SBSPON (Somatomedin-B and thrombospondin type-1 domain-containing protein) in Homo sapiens

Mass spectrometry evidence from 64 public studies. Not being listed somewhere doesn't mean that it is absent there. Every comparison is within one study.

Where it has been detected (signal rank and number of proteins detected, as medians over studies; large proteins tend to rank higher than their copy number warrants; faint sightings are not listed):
• inner limiting membrane	#24 of 670 (1 study)
• epiretinal membrane	#43 of 1200 (1 study)
• lens capsule	#120 of 680 (2 studies, 70 to 170)
• urinary bladder	#320 of 4600 (1 study)
• placental villi (Homo sapiens with Zika virus)	#350 of 3200 (1 study)
• placental villi	#390 of 3200 (1 study)
• sural nerve	#230 of 920 (1 study)
• thoracic aorta	#930 of 6800 (1 study)
• glomeruli	#490 of 1600 (3 studies, 260 to 2000)
• lung fibroblasts on scaffold	#250 of 390 (1 study)
• outer annulus fibrosus	#490 of 1500 (1 study)
• anterior lens capsule	#1000 of 5500 (1 study)
• coronary artery	#520 of 880 (1 study)
• femoral artery	#1100 of 3600 (1 study)
• prostate	#900 of 2500 (1 study)
• glomerulus	#820 of 1800 (3 studies, 770 to 870)
• high-grade glioma	#1300 of 4600 (1 study)
• retina	#1000 of 2100 (1 study)
• kidney organoids	#1500 of 4200 (1 study)
• kidney	#1200 of 2500 (2 studies, 830 to 1500)
• breast	#1100 of 1900 (1 study)
• thyroid	#1200 of 1900 (1 study)
• iris	#1500 of 2800 (1 study)
• kidney tubulointerstitium	#2600 of 6800 (1 study)
• lentoid bodies	#2900 of 8700 (1 study)
• alveolar type 2 epithelial cells	#1700 of 2600 (1 study)
• lung	#2400 of 5300 (4 studies, 1400 to 3100)
• carotid atherosclerotic plaque	#2300 of 4400 (1 study)
• kidney cortex	#1900 of 3100 (1 study)
• BT-549 cells	#2100 of 3400 (1 study)
• colon	#2900 of 5800 (2 studies, 2800 to 3000)
• meninges	#2200 of 3100 (1 study)
• ovarian tumor	#3100 of 6400 (1 study)
• heart	#2600 of 4400 (1 study)
• medulloblastoma	#3400 of 7200 (1 study)
• skin	#2600 of 3700 (1 study)
• right atrial appendage	#2600 of 3900 (1 study)
• ovarian carcinoma	#2800 of 4400 (1 study)
• melanoma	#3100 of 4800 (1 study)
• colorectal tumor	#4800 of 10000 (1 study)
• interventricular septum	#3600 of 5400 (1 study)
• pancreatic tumor	#5000 of 8200 (2 studies, 4900 to 5200)
• synovial membrane	#4800 of 7000 (1 study)

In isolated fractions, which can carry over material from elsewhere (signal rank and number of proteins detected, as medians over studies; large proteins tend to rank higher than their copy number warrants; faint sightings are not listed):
• glomerulus, extracellular matrix-enriched fraction	#58 of 1100 (1 study)
• lung, insoluble fraction	#81 of 1400 (1 study)
• seminal plasma, extracellular vesicles	#140 of 720 (1 study)
• lung scaffold, decellularized extracellular matrix	#130 of 480 (1 study)
• kidney tubulointerstitium, extracellular matrix-enriched fraction	#240 of 1500 (1 study)
• placenta, extracellular matrix	#260 of 1100 (1 study)
• cerebral cortex, microvessels	#720 of 6100 (1 study)
• aorta, whole extract	#550 of 2000 (1 study)
• LS1034 cells, culture medium	#1200 of 5700 (1 study)

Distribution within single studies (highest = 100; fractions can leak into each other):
• BT-549 cells 100, HCC70 cells 11, HCC1187 cells 7, HCC1569 cells 6, down to SK-BR-3 cells 2

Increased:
• BT-549 triple-negative breast cancer cells vs non-tumorigenic MCF-10A cells, in human BT-549 breast cancer cells vs human MCF-10A breast epithelial cells: 7.4x (n=9)

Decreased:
• triple-negative breast tumor vs matched adjacent non-tumor tissue, in surgically resected breast tissue from patients with triple-negative breast cancer: 2.3x (n=9)
• development group (neonates and infants) vs children and adults, in brain microvessels isolated from post-mortem human cortex: 2.2x (n=10)
• hypoxia (1% O2, 48 h) vs normoxia at day 20, in iPSC-derived kidney organoids at day 20 of differentiation: 1.8x (n=4)
• day 34 vs day 22 of differentiation, in kidney organoids differentiated from human induced pluripotent stem cells: 8.3x (n=3)
• lung tumor vs normal tumor-adjacent tissue, in lung tissue of non-small cell lung cancer patients: 3.5x (n=25)
• large cell carcinoma vs adenocarcinoma, in early-stage non-small cell lung cancer tumours: 1.8x (n=22)
• MDA-MB-231 triple-negative breast cancer cells vs non-tumorigenic MCF-10A cells, in human MDA-MB-231 breast cancer cells vs human MCF-10A breast epithelial cells: 1.8x (n=9)
• 2 days after wounding vs 1 day after wounding, in full-thickness skin biopsies from leg wounds of healthy older adults: 1.6x (n=14)
• 7 days after wounding vs 1 day after wounding, in full-thickness skin biopsies from leg wounds of healthy older adults: 1.6x (n=14)

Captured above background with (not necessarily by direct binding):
• Flag-Tet2CD pull-down vs empty vector pull-down, in anti-FLAG pull-downs from human SW620 colon cancer cells: quantified only in SW620 Tet2CD (n=3, technical repeats)

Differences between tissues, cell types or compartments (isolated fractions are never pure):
• anion exchange late peak vs protein extract, in guanidine-HCl extracts of thoracic aortic aneurysm tissue from patients: 2.4x lower (n=4)
• anion exchange early peak vs protein extract, in guanidine-HCl extracts of thoracic aortic aneurysm tissue from patients: 11x lower (n=3)